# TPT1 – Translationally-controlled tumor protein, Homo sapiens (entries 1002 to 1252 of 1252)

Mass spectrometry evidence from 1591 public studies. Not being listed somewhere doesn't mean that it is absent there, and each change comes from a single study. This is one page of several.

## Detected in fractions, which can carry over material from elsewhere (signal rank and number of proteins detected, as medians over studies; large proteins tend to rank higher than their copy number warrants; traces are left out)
• neuroblastoma xenograft, plasma membrane	#810 of 4300 (1 study)
• HEK293 cells, culture medium	#630 of 2500 (1 study)
• spinal cord, synaptoneurosomes	#930 of 5500 (1 study)
• C91/PL cells, virions (Homo sapiens with Human T-lymphotropic virus 1)	#580 of 2100 (1 study)
• HD-MB03 cells, nucleus	#590 of 2200 (1 study)
• pancreatic cancer cell lines, nucleus	#690 of 2800 (1 study)
• SK-N-BE(2)-C cells, plasma membrane	#910 of 4900 (1 study)
• Huh7 cells, cytoplasm	#990 of 5700 (1 study)
• KM12L4a cells, culture medium	#690 of 2700 (1 study)
• MOLM-13 cells, mitochondria	#610 of 2100 (1 study)
• MDA-MB-468 cells, culture medium	#670 of 2400 (1 study)
• SU-DHL-5 cells, chromatin	#800 of 3400 (1 study)
• mesenchymal stromal cells, extracellular vesicles	#650 of 2200 (1 study)
• liver, low-speed pellet	#840 of 3600 (1 study)
• HEK293 cells, soluble fraction	#930 of 4300 (1 study)
• HEK293T cells, mitochondria	#770 of 2800 (1 study)
• NCI-H358 cells in decellularized lung scaffold, extracellular matrix extract (Homo sapiens with Rattus norvegicus)	#810 of 3000 (1 study)
• A549 cells, late endosomes (Homo sapiens with Influenza A virus)	#1300 of 7200 (1 study)
• K562 cells, NP-40-soluble fraction	#1100 of 5400 (1 study)
• iPSC-derived motor neurons, synaptosomes	#900 of 3300 (1 study)
• metastatic melanoma tissue, extracellular vesicles	#1200 of 6000 (1 study)
• IMR-5 cells, plasma membrane	#1100 of 4500 (1 study)
• HEK293 cells, mitochondria	#860 of 2900 (1 study)
• hippocampus, lysis buffer extract	#1100 of 4300 (1 study)
• IMR-90 cells, insoluble fraction	#1500 of 7300 (1 study)
• cerebral cortex, synaptoneurosomes	#1400 of 5400 (1 study)
• angular gyrus, Sarkosyl-soluble fraction	#1200 of 4000 (1 study)
• A549 cells, early endosomes (Homo sapiens with Influenza A virus)	#1800 of 7400 (1 study)

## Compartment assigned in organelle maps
• cytoplasm	MRC-5 cells, fibroblasts, liver, HCT116 cells
• cytosol	HFFF2 cells, SGBS adipocytes, SGBS preadipocytes, THP-1 cells, iNeurons

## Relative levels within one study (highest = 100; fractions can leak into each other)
• haematopoietic and lymphoid cancer cell lines 100, autonomic ganglia cancer cell lines 96, bone cancer cell lines 77, kidney cancer cell lines 73, down to biliary tract cancer cell lines 31
• HCC1937 cells 100, MDA-MB-453 cells 84, MDA-MB-468 cells 68, BT-549 cells 66, down to HCC2157 cells 39
• liver sinusoidal endothelial cells 100, hepatic stellate cells 90, Kupffer cells 46, hepatocytes 25
• KG-1a cells 100, THP-1 cells 98, PL-21 cells 95, U-937 cells 83, down to OCI-AML3 cells 25
• TANOUE cells 100, Jurkat cells 57, COG-LL-332h cells 53, A3 cells 53, down to SEM cells 29
• COR-L24 cells 100, SU.86.86 cells 64, TT cells 55, KYSE-270 cells 32
• Hs 766T cells 100, PL45 cells 46, AsPC-1 cells 42, MIA PaCa-2 cells 34
• fractions of trophectoderm stem cells: whole 100, extracellular vesicles 90, nanovesicles 33
• CAL-33 cells 100, SK-N-AS cells 79, Jurkat cells 41, HEK293T cells 40
• RPE1 cells 100, U2OS cells 72, HCT116 cells 62, HEK293T cells 37
• PH5CH hepatocytes 100, SNU-387 cells 92, Huh7 cells 83, HuH-6 cells 75, down to Hep3B cells 30
• SK-MEL-147 cells 100, MCF7 cells 97, Jurkat cells 86, BLM cells 83, down to K562 cells 36
• SW1990 cells 100, MIA PaCa-2 cells 81, PANC-1 cells 58, HPAC cells 39, down to AsPC-1 cells 22
• PH5CM-LTb1 cells 100, PH5CH cells 94, SNU-387 cells 86, PH5CH-LTm cells 82, down to Hep3B cells 29
• GIN8 cells 100, GIN28 cells 96, GIN31 cells 89, astrocytes 21
• GIN8 cells membranes 100, GIN31 cells membranes 89, GIN28 cells membranes 70, astrocytes membranes 30
• KURAMOCHI cells 100, SK-OV-3 cells 94, JHOC-5 cells 90, ES-2 cells 89, down to CaOV3 cells 43
• reticulocytes 100, bone marrow reticulocytes 98, red blood cells 5
• NOMO-1 cells 100, MOLM-16 cells 41, K562 cells 34
• fractions of HEK293T cells: whole 100, microsomes 63, REEP5-positive ER membrane vesicles 27
• fractions of HEK293T cells: whole 100, microsomes 68, SEC61b-positive ER membrane vesicles 35
• fractions of MDA-MB-231 cells: blebbisomes 100, motile vesicles 70, large extracellular vesicles 46, small extracellular vesicles 21

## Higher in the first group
• human 22Rv1 prostate cancer cells | PeS-9 (4 µM, 48 h) vs DMSO vehicle | 2.2x (n=3)
• human A375 melanoma cells | CR-1-31-B (10 nM, 36 h) vs DMSO | 1.7x (n=4)
• BRAF-inhibitor-resistant human A375R melanoma cells selected with PLX4032 | CR-1-31-B (10 nM, 36 h) vs DMSO | 1.8x (n=4)
• ascending colon biopsies from pediatric patients | Crohn's disease affected area vs control | 1.6x (n=32)
• ascending colon biopsies from pediatric patients | ulcerative colitis affected area vs control | 2.1x (n=30)
• primary human brain astrocytes cultured from healthy cortical tissue | SARS-CoV-2 infection vs mock | 1.3x (n=3)
• primary B cells isolated from human peripheral blood and cultured | EBV infection (2 days) vs uninfected | 2x (n=3)
• primary B cells isolated from human peripheral blood and cultured | EBV infection (4 days) vs uninfected | 2.1x (n=3)
• primary B cells isolated from human peripheral blood and cultured | EBV infection (7 days) vs uninfected | 2.1x (n=3)
• primary B cells isolated from human peripheral blood and cultured | EBV infection (14 days) vs uninfected | 2x (n=3)
• primary B cells isolated from human peripheral blood and cultured | EBV infection (28 days) vs uninfected | 2x (n=3)
• chromatin fraction of human BLaER1 cells | 24 h after induction vs uninduced, both DMSO vehicle | 1.9x (n=3)
• blood plasma fractions of elderly patients after depletion of abundant proteins | activated platelet-rich plasma vs platelet-poor plasma | 11x (n=32)
• surgically resected breast tissue from patients with triple-negative breast cancer | triple-negative breast tumor vs matched adjacent non-tumor tissue | 1.7x (n=9)
• human BxPC-3 pancreatic ductal adenocarcinoma cells | RS-35d (20 µM, 24 h) vs DMSO vehicle | 3.6x (n=3)
• human Calu-3 cells | SARS-CoV-2 infection (24 h) vs mock | 2.1x (n=3)
• human cerebral organoids derived from stem cells | day 120 vs day 0 of differentiation | 1.4x (n=4)
• cerebrospinal fluid from human patients | subarachnoid hemorrhage vs control | 1.6x (n=4)
• primary chronic lymphocytic leukemia B cells from peripheral blood of patients, cultured ex vivo | 7 h after BCR stimulation vs before stimulation | quantified only in 7 h (n=6)
• primary chronic lymphocytic leukemia B cells from peripheral blood of patients, cultured ex vivo | 24 h after BCR stimulation vs before stimulation | quantified only in 24 h (n=6)
• primary chronic lymphocytic leukemia B cells from peripheral blood of patients, cultured ex vivo | 48 h after BCR stimulation vs before stimulation | quantified only in 48 h (n=6)
• primary chronic lymphocytic leukemia B cells from peripheral blood of patients, cultured ex vivo | 96 h after BCR stimulation vs before stimulation | quantified only in 96 h (n=6)
• formalin-fixed paraffin-embedded tissue from colorectal cancer patients | primary colorectal cancer tumour vs normal colon tissue | 1.7x (n=16)
• pan-cytokeratin-positive keratinocytes laser-microdissected from FFPE skin biopsies of people | toxic epidermal necrolysis vs healthy skin | 2x (n=5)
• human HCT116 colorectal cancer cells | BRG1 knockout after 8 months vs early time point | 1.3x (n=2)
• human HCT116 colorectal cancer cells | CSC-enriched spheroids in serum-free 3D culture vs adherent parental cells in serum-containing medium | 2.5x (n=3)
• crude chromatin fraction of human HEK293 cells | heat shock vs control | 5.4x (n=3)
• crude chromatin fraction of human HEK293 cells | heat shock followed by recovery vs control | 3.8x (n=3)
• urea-soluble insoluble fraction of human HEK293 cells transfected with huntingtin exon 1 constructs | Httex1 72Q vs Httex1 16Q | 3.3x (n=3)
• human HEK293 Flp-In T-REx cells with tetracycline-induced KRAS-APEX2 fusion | KRAS G13D vs wild-type KRAS expression | 1.6x (n=3)
• lysosomes purified from human HEK293T cells | LYSET knockout vs wild type | 2x (n=3)
• immature hepatocytes (day 16 of differentiation) derived from human embryonic stem cells | HNF4A DNA-binding domain deletion vs wild type, at day 16 | 1.9x (n=4)
• NP-40-insoluble fraction of human IMR90 lung fibroblasts | replicative senescent vs proliferative | 1.7x (n=4)
• proliferative early-passage human IMR90 lung fibroblasts | Inflachromene (5 days) vs untreated | 2x (n=3)
• H9 human embryonic stem cells differentiating into induced neurons by NGN2 induction | day 1 vs day 0 of neuronal differentiation | 1.6x (n=2)
• H9 human embryonic stem cells differentiating into induced neurons by NGN2 induction | day 8 vs day 0 of neuronal differentiation | 1.3x (n=2)
• H9 human embryonic stem cells differentiating into induced neurons by NGN2 induction | day 10 vs day 0 of neuronal differentiation | 1.5x (n=2)
• H9 human embryonic stem cells differentiating into induced neurons by NGN2 induction | day 12 vs day 0 of neuronal differentiation | 1.3x (n=2)
• human induced pluripotent stem cells 201B7 vs human dermal fibroblasts HDF1388 in culture | iPSC 201B7 vs parental dermal fibroblasts | 2.6x (n=3)
• laser-microdissected inner epidermis (excluding stratum corneum) of human skin biopsies | lesional vs non-lesional skin of psoriasis patients | 1.8x (n=8)
• laser-microdissected inner epidermis (excluding stratum corneum) of human skin biopsies | lesional psoriasis skin vs healthy control skin | 1.8x (n=8)
• lysosomes isolated by Lyso-IP from human K562 CRISPRi cells (total lysosomal extract) | ATP6V1E1 knockdown vs non-targeting control | 1.6x (n=3)
• liver tissue of patients with metastatic colorectal cancer vs colon tissue of patients with metastatic colorectal cancer | liver metastasis vs normal adjacent colon mucosa | 2.1x (n=4)
• laser-microdissected cells from FFPE lymph node tissue of a patient with composite lymphoma | classical Hodgkin lymphoma cells vs small lymphocytic lymphoma cells | 2.2x (n=4, technical repeats)
• monocyte-derived myeloid cells from healthy human blood donors vs monocytes from healthy human blood donors | M1 macrophages vs monocytes | 1.7x (n=3)
• human MCF-7 breast cancer cells | FGF2 (24 h) vs control | 2x (n=3)
• human MCF-7 breast cancer cells | FGF4 (24 h) vs control | 1.7x (n=3)
• human MDA-MB-231 breast cancer cells | actinomycin D (18 h) vs untreated | 1.6x (n=5)
• mitochondria isolated from human MOLM-13 Cas9-expressing leukemia cells | COX4I1 sgRNA vs control sgRNA | 1.4x (n=3)
• primary human myotubes differentiated in culture from skeletal muscle myoblasts in serum-free medium | IGF1 supplementation vs none, day 5 of differentiation | 1.8x (n=4)
• primary human myotubes differentiated in culture from skeletal muscle myoblasts in serum-free medium | IGF1 supplementation vs none, day 8 of differentiation | 1.8x (n=4)
• primary human myotubes differentiated in culture from skeletal muscle myoblasts in serum-free medium | IGF1 supplementation vs none, day 10 of differentiation | 1.7x (n=4)
• primary human myotubes differentiated in culture from skeletal muscle myoblasts in serum-free medium | day 10 vs day 1 of differentiation, with IGF1 | 1.6x (n=4)
• human NB1 neuroblastoma cells | ALKAL2 (24 h) vs untreated | 1.4x (n=2)
• human OE33 oesophageal adenocarcinoma cells | radioresistant OE33R vs parental radiosensitive OE33P | 1.8x (n=4)
• human induced pluripotent stem cell-derived retinal pigment epithelium monolayers | 12 h after enzymatic dissociation vs undissociated monolayer | 2x (n=3)
• human induced pluripotent stem cell-derived retinal pigment epithelium monolayers | 48 h after enzymatic dissociation vs undissociated monolayer | 1.8x (n=3)
• human RPE1 cells arrested in G1 with palbociclib | palbociclib alone (enlarged) vs palbociclib plus Torin1 for 6 days | 1.5x (n=3)
• in vitro differentiated human SGBS adipocytes | 10 µM TBBPS vs DMSO (8 days) | 1.8x (n=4)
• skin biopsies of human volunteers and psoriasis patients | psoriatic lesional skin vs healthy skin | 2.7x (n=5)
• skin biopsies of human volunteers and psoriasis patients | lesional vs normally looking skin of psoriasis patients | 2.9x (n=5)
• human SK-N-BE2 neuroblastoma cells | VZV infection (22 h) vs uninfected | 1.6x (n=4)
• culture supernatant of human THP-1 cells | TNF plus cycloheximide (4 h) vs before treatment | 2x (n=4)
• tumour interstitial fluid from human skin tumour biopsies | squamous cell carcinoma vs basal cell carcinoma | 1.7x (n=7)
• human U1 promonocytic cells latently infected with HIV-1 | prostratin vs untreated | 1.3x (n=3)
• human U251 glioblastoma cells under continuous temozolomide treatment | temozolomide for 6 days vs untreated | 1.6x (n=5)
• chromatin fraction of human U2OS cells | H2O2 (5 min) vs untreated | 1.7x (n=4)
• human UM-Chor1 chordoma cells expressing Cas9 | TBXT-inhibiting DARPin D4 vs control DARPin E3_5, both with IGFBP3 knockout | 1.8x (n=3)
• human VCaP prostate cancer cells after 2 days in hormone-deprived medium | 1 nM R1881 for 14 h vs DMSO | 1.5x (n=3)
• human VCaP prostate cancer cells after 2 days in hormone-deprived medium | 1 nM R1881 for 28 h vs DMSO | 2.1x (n=3)

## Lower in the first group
• human 1BR3-hTERT immortalized fibroblasts | 6 Gy irradiation (48 h) vs untreated, in PBRM1 knockout cells | 1.7x (n=2)
• human 22Rv1 prostate cancer cells vs human RWPE-1 benign prostate epithelial cells | 22Rv1 prostate cancer cells vs benign RWPE-1 cells, both in MEM | 1.5x (n=3)
• extracellular vesicles isolated from human amniotic fluid | term vs second trimester gestation | 2.3x (n=6)
• human bone marrow-derived mesenchymal stromal cells expanded in culture | adipogenic differentiation (14 days) vs undifferentiated | 2.6x (n=5)
• human CHLA-25 Ewing sarcoma cells with doxycycline-inducible EWSR1-ERG shRNA | doxycycline-induced EWSR1-ERG knockdown vs untreated | 2x (n=3)
• cultured human cells | STM METTL3 inhibitor vs DMSO | 1.4x (n=4)
• human neural stem cells differentiated in culture for 14 days vs human neural stem cells in culture | 14 days of differentiation (PBS) vs undifferentiated | 2.1x (n=3)
• human neocortex-derived neuroepithelial stem cell cultures | 120 days of differentiation vs undifferentiated stem cells | 3.5x (n=2)
• adipocytes differentiated in culture from stromal vascular fraction cells of human subcutaneous adipose tissue | rosiglitazone vs solvent control | 1.8x (n=7)
• esophageal biopsies from humans | Barrett's esophagus vs normal esophagus | 1.9x (n=5)
• culture medium of human HaCaT keratinocytes | V8 protease (24 h) vs vehicle control | 1.8x (n=5)
• human HEK293 cells | MRPS27 knockout vs wild type | 2.8x (n=4)
• human HEK293 cells | MRPS31 knockout vs wild type | 2.3x (n=4)
• human HEK293T cells | chronic heat stress 39 °C for 4 days vs 37 °C, wild type | 1.6x (n=3)
• human HEK293T cells | cPDS vs untreated | 1.5x (n=5)
• human HEK293T cells | TIMMDC1 knockout vs wild type | 1.6x (n=3)
• human HepG2 cells | PRMT6 knockout vs none, both in JMJD5 knockout cells | 1.7x (n=3)
• human HFFF-TERT fibroblasts | MG132 (from 2 h after infection) vs no MG132, in vaccinia virus infection at 12 h | 1.4x (n=3)
• human HL-60 acute myeloid leukemia cells | venetoclax-azacitidine resistant subline vs parental | 1.6x (n=4)
• human HT-1080 fibrosarcoma cells | miR-940 overexpression vs control pre-miR transfection | 1.8x (n=4)
• human hiPSC-derived Ngn2-induced neurons vs human hiPSCs | Ngn2-induced neurons (18 days) vs hiPSCs | 2.9x (n=2)
• human iPSC-derived NGN2-induced glial-free excitatory neurons (igNeurons) differentiated from iPSCs | 9 days of differentiation vs undifferentiated iPSCs | 1.8x (n=3)
• human iPSC-derived NGN2-induced glial-free excitatory neurons (igNeurons) differentiated from iPSCs | day 15 vs day 9 of differentiation | 1.6x (n=3)
• human iPSC-derived NGN2-induced glial-free excitatory neurons (igNeurons) differentiated from iPSCs | day 40 neurons vs undifferentiated iPSCs | 1.8x (n=3)
• human iPSC-derived cells carrying doxycycline-inducible NGN2, cultured feeder-free | day 7 of neuronal induction vs undifferentiated iPSCs | 1.8x (n=3)
• human iPSC-derived cells carrying doxycycline-inducible NGN2, cultured feeder-free | day 14 of neuronal induction vs undifferentiated iPSCs | 1.6x (n=3)
• infrarenal abdominal aorta tissue from human adults | aneurysm tissue without thrombus vs control aorta | 2.3x (n=5)
• human KOLF2.1J iPSCs differentiated into neurons in culture | day 3 of neuronal differentiation vs undifferentiated iPSCs | 1.6x (n=5)
• human KOLF2.1J iPSCs differentiated into neurons in culture | day 7 of neuronal differentiation vs undifferentiated iPSCs | 2.2x (n=5)
• human KOLF2.1J iPSCs differentiated into neurons in culture | day 14 of neuronal differentiation vs undifferentiated iPSCs | 2x (n=5)
• human KOLF2.1J iPSCs differentiated into neurons in culture | day 21 of neuronal differentiation vs undifferentiated iPSCs | 1.8x (n=5)
• human KOLF2.1J iPSCs differentiated into neurons in culture | day 28 of neuronal differentiation vs undifferentiated iPSCs | 2.1x (n=5)
• human NGN3-inducible iPSC-derived neurons (NGN3m line) differentiated in culture | day 5 vs day 0 of doxycycline-induced NGN3 differentiation | 1.7x (n=3)
• human NGN3-inducible iPSC-derived neurons (NGN3m line) differentiated in culture | day 5 vs day 3 of doxycycline-induced NGN3 differentiation | 1.7x (n=3)
• human Ff-I01 iPSCs differentiated into hepatocyte-like cells in 2D culture | day 7 of differentiation vs day 0 iPSCs | 1.6x (n=3)
• human Ff-I01 iPSCs differentiated into hepatocyte-like cells in 2D culture | day 9 of differentiation vs day 0 iPSCs | 1.6x (n=3)
• human Ff-I01 iPSCs differentiated into hepatocyte-like cells in 2D culture | day 11 of differentiation vs day 0 iPSCs | 1.9x (n=3)
• human Ff-I01 iPSCs differentiated into hepatocyte-like cells in 2D culture | day 13 of differentiation vs day 0 iPSCs | 1.9x (n=3)
• human Ff-I01 iPSCs differentiated into hepatocyte-like cells in 2D culture | day 17 of differentiation vs day 0 iPSCs | 2.2x (n=2)
• immortalized human KM155C25 skeletal muscle satellite cells | differentiation day 1 (24 h) vs proliferating myoblasts (day -1) | 1.4x (n=3)
• immortalized human KM155C25 skeletal muscle satellite cells | differentiation day 2 (48 h) vs proliferating myoblasts (day -1) | 1.4x (n=3)
• immortalized human KM155C25 skeletal muscle satellite cells | differentiation day 3 (72 h) vs proliferating myoblasts (day -1) | 1.4x (n=3)
• immortalized human KM155C25 skeletal muscle satellite cells | differentiation day 4 (96 h) vs proliferating myoblasts (day -1) | 1.4x (n=3)
• human LNCaP prostate cancer cells grown in 2D culture | bicalutamide-resistant vs parental | 2.5x (n=3)
• human LNCaP prostate cancer cells grown in 2D culture | apalutamide-resistant vs parental | 2.6x (n=3)
• human LNCaP prostate cancer cells grown as 3D organoids in matrix | bicalutamide-resistant vs parental | 2.3x (n=4)
• human LNCaP prostate cancer cells grown as 3D organoids in matrix | apalutamide-resistant vs parental | 2.2x (n=4)
• human LUHMES cells differentiated towards neurons in culture | day 15 of differentiation vs day 0, wild type | 1.6x (n=3)
• human MCF7 breast cancer cells | long-term estrogen-deprived (LTED) cells in their own estrogen-free medium vs parental cells in normal medium | 2x (n=3)
• human MCF7 breast cancer cells | long-term estrogen deprivation vs parental regular medium | 2.2x (n=3)
• human MDA-MB-231 breast cancer cells | NEDD4 siRNA knockdown vs control siRNA | 1.3x (n=3)
• human MIA PaCa-2 pancreatic cancer cells | JPH203 vs untreated | 1.4x (n=3)
• human NB1 neuroblastoma cells | ALKAL2 with lorlatinib vs ALKAL2 alone, 24 h | 1.8x (n=2)
• formalin-fixed paraffin-embedded pancreas tissue from people | acinar cell carcinoma vs normal | 1.7x (n=9)
• formalin-fixed paraffin-embedded pancreas tissue from people | pancreatoblastoma vs normal | 2.5x (n=9)
• formalin-fixed paraffin-embedded pancreas tissue from people | pancreatic ductal adenocarcinoma vs normal | 1.9x (n=9)
• human PaTu-8902 pancreatic cancer cells | 500 nM brequinar (24 h) vs DMSO | 1.8x (n=3)
• human PaTu-8902 pancreatic cancer cells | 5 uM brequinar (24 h) vs DMSO | 1.8x (n=3)
• human PaTu-8902 pancreatic cancer cells | 500 nM brequinar (7 days) vs DMSO | 1.8x (n=3)
• human PaTu-8902 pancreatic cancer cells | 5 uM brequinar (7 days) vs DMSO | 1.8x (n=3)
• human PaTu-8988T pancreatic cancer cells | 500 nM brequinar (24 h) vs DMSO | 1.4x (n=3)
• human PaTu-8988T pancreatic cancer cells | 5 uM brequinar (24 h) vs DMSO | 1.5x (n=3)
• human erythrocytes isolated from peripheral blood vs human circulating reticulocytes isolated from peripheral blood | erythrocytes vs circulating reticulocytes | 19x (n=4)
• human ReNcell neural stem cells differentiated into neurons | day 3 vs day 0 of neuronal induction, 2D culture | 1.5x (n=2)
• human ReNcell neural stem cells differentiated into neurons | day 8 vs day 0 of neuronal induction, 2D culture | 1.5x (n=2)
• human ReNcell neural stem cells differentiated into neurons | day 18 vs day 0 of neuronal induction, 2D culture | 1.5x (n=2)
• human ReNcell neural stem cells differentiated into neurons | day 3 vs day 0 of neuronal induction, 3D culture | 1.4x (n=2); this study has 2 more such comparisons
• human SEM B-cell acute lymphoblastic leukemia cells carrying an auxin-inducible degron on CTCF | CTCF degradation by IAA (48 h) vs untreated | 1.4x (n=3)
• human SH-SY5Y neuroblastoma cells | retinoic acid (7 days) vs vehicle | 1.5x (n=3)
• human SH-SY5Y neuroblastoma cells | retinoic acid in 10% FBS for 6 days vs undifferentiated | 1.7x (n=3)
• human SH-SY5Y neuroblastoma cells | retinoic acid then retinoic acid plus TPA in 10% FBS for 6 days vs undifferentiated | 1.6x (n=3)
• human SH-SY5Y neuroblastoma cells | retinoic acid in 3% FBS for 6 days vs undifferentiated | 1.9x (n=3)
• human SH-SY5Y neuroblastoma cells | differentiation for 10 days vs undifferentiated, wild type | 1.8x (n=3)
• full-thickness skin biopsies from leg wounds of healthy older adults | 2 days after wounding vs 1 day after wounding | 1.3x (n=14)
• human SKOV3-IP1 ovarian cancer cells | 500 nM decitabine vs untreated | 1.5x (n=3)
• patient-derived SU-DIPGXIII diffuse midline glioma cells | FB23-2 (8 µM, 24 h) vs DMSO | 2x (n=3)
• human SUM159 breast cancer cells | MZ1-resistant vs parental | 1.9x (n=4)
• human SW620 colorectal adenocarcinoma cells vs human SW480 colorectal adenocarcinoma cells | SW620 vs SW480 cells | 1.6x (n=3)
• single-cell-derived spheroids of human SW620 colorectal cancer cells vs single-cell-derived spheroids of human SW480 colorectal cancer cells | SW620 (lymph node metastasis-derived) vs SW480 (primary tumour-derived) | 1.5x (n=11)
• tissue-engineered human veins | reconditioning with whole blood vs decellularized | 1.4x (n=15)
• human WaGa Merkel cell carcinoma cells | TA shRNA knockdown vs no knockdown, both with doxycycline for 9 days | 1.7x (n=3)

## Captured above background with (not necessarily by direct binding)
• chromatin immunoprecipitates from doxycycline-induced human H9-TCF7L1 embryonic stem cells | anti-FLAG (FLAG-TCF7L1) pull-down vs IgG control | 5.7x (n=3)
• streptavidin pull-downs of biotinylated nuclear proteins from human HCT116 cells | RBM42-APEX2 pull-down vs parental control without APEX2, untreated | 3.8x (n=3)
• streptavidin pull-downs of biotinylated nuclear proteins from human HCT116 cells | RBM42-APEX2 pull-down vs parental control without APEX2, both etoposide-treated | 2.3x (n=3)
• streptavidin pull-downs from human HCT116 cells expressing TurboID-MCL1 vs streptavidin pull-downs from human HCT116 cells expressing TurboID-GFP | TurboID-MCL1 pull-down vs TurboID-GFP alone | quantified only in MCL1 bait (n=3)
• human 293T cells expressing APEX2 alone or APEX2-tagged ER exit site components | APEX2-SEC24A vs APEX2 alone, in parental cells | quantified only in PAR SEC24A (n=4)
• streptavidin pull-downs of biotinylated proteins from human HEK293T cells | APEX2-HspB2 with equimolar HspB3 vs APEX2-NLS control | 4.7x (n=2)
• anti-FLAG pull-downs from human HEK293T cells transfected with FLAG-tagged YARS1 vs anti-FLAG pull-downs from human HEK293T cells transfected with FLAG tag only | FLAG-YARS1 pull-down vs FLAG tag alone | quantified only in FLAG-YARS1 (n=3)
• anti-Flag pull-downs from human HEK293T cells | Flag-p62 pull-down vs empty vector pull-down | 31x (n=3)
• anti-FLAG pull-downs from human HEK293T cells | RPL28-9xFLAG pull-down vs parental HEK293T pull-down | quantified only in RPL28 bait (n=4)
• streptavidin pull-downs from human SH-SY5Y cells stably expressing myc-APEX2-CCNF | APEX2-CCNF biotinylation with biotin-phenol vs without biotin-phenol | 5.7x (n=3)

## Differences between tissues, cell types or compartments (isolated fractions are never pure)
• Homo sapiens A549 cells | late vs early endosomes, infected without amphotericin B | 1.6x higher (n=3)
• Homo sapiens | primary adipocytes vs stromal vascular fraction | 2x higher (n=7)
• guanidine-HCl extracts of thoracic aortic aneurysm tissue from patients | anion exchange late peak vs protein extract | 6.3x lower (n=3)
• guanidine-HCl extracts of thoracic aortic aneurysm tissue from patients | anion exchange early peak vs protein extract | 2.1x higher (n=3)
• guanidine-HCl extracts of thoracic aortic aneurysm tissue from patients | anion exchange late peak vs early peak | 12x lower (n=3)
• guanidine-HCl extracts of thoracic aortic aneurysm tissue from patients | heparin cation exchange peak vs protein extract | 25x lower (n=4)
• extracellular vesicles isolated by density gradient from postmortem brain tissue of individuals with Alzheimer's disease | density fraction 4 (endo-lysosomal-enriched EVs) vs fraction 1 (plasma membrane-enriched EVs) | 1.6x lower (n=8)
• extracellular vesicles isolated by density gradient from postmortem brain tissue of individuals with Alzheimer's disease | density fraction 8 vs fraction 1 | 2.3x lower (n=5)
• Homo sapiens cardiac progenitor cells extracellular vesicles | P1 subpopulation vs unfractionated bulk sEVs | 2.7x higher (n=4)
• Homo sapiens cardiac progenitor cells extracellular vesicles | P2 subpopulation vs unfractionated bulk sEVs | 1.8x lower (n=4)
• small extracellular vesicles from human cardiac progenitor cell cultures, SEC-separated | P1 vs P2 subpopulation | 5.5x higher (n=4)
• Homo sapiens CD4+ T cells | nucleus vs cytosol, resting cells | 4x lower (n=3)
• Homo sapiens CD4+ T cells | membrane/organelle fraction vs cytosol, resting cells | 3.3x lower (n=3)
• cortical brain tissue of healthy adult humans | isolated cerebral vessels vs bulk cortical tissue | 6.2x lower (n=4)
• Homo sapiens cultured cells | nucleus vs cytoplasm in mock-infected cells | 8.3x lower (n=4)
• Homo sapiens | cultured fibroblasts vs cultured keratinocytes | 3.1x higher (n=5)
• laser-capture microdissected formalin-fixed lung tissue from humans | fibroblastic foci vs IPF alveoli | 1.7x higher (n=12)
• Homo sapiens | foreskin fibroblasts vs H9 embryonic stem cells | 1.3x higher (n=3)
• Homo sapiens foreskin fibroblasts | nuclear vs cytoplasmic fraction, mock-infected | 12x lower (n=3)
• human HEK293T cells expressing cleavable epitope-tagged REEP5 | microsomes vs cell lysate | 1.7x lower (n=3)
• human HEK293T cells expressing cleavable epitope-tagged SEC61b | microsomes vs cell lysate | 1.5x lower (n=3)
• Homo sapiens | hepatic stellate cells vs hepatocytes | 3.9x higher (n=3)
• Homo sapiens | HepG2 cells vs PH5CH hepatocytes | 2.3x lower (n=3)
• Homo sapiens | HLE cells vs PH5CH hepatocytes | 1.7x lower (n=3)
• Homo sapiens | HT-29 cells vs iPSCs | 1.6x higher (n=3)
• Homo sapiens | KURAMOCHI vs OVSAHO cells | 2.3x higher (n=6)
• Homo sapiens | KURAMOCHI vs NIHOVCAR3 cells | 1.6x higher (n=6)
• Homo sapiens | KURAMOCHI vs CAOV3 cells | 2.3x higher (n=6)
• Homo sapiens | liver sinusoidal endothelial cells vs hepatocytes | 4.1x higher (n=3)
• Homo sapiens | MCF-7 vs HEK293 cells | 1.6x higher (n=3)
• extracellular vesicles from human MDA-MB-231 breast cancer cells | MoVes vs small EVs | 3.5x higher (n=3)
• Homo sapiens | hSYN1::dTomato+ neurons vs SOX2::EGFP+ progenitors at day 40 | 1.4x lower (n=3)
• Homo sapiens | islets vs exocrine tissue, non-pregnant | 1.7x lower (n=6)
• Homo sapiens | RKO cells vs iPSCs | 1.3x higher (n=3)
• human SW480 colorectal cancer cells | small membrane-bound remnants vs cell lysate | 1.7x lower (n=3)
• human SW620 colorectal cancer cells | small membrane-bound remnants vs cell lysate | 1.6x lower (n=3)
• Homo sapiens trophectoderm stem cells | extruded nanovesicles vs whole cell lysate | 3.3x lower (n=5)

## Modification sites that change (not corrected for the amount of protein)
• S46 phosphorylation (P13693): human pluripotent stem cells differentiating into cerebral organoids | 8 days vs 0 min of differentiation | 1.4x lower (n=4)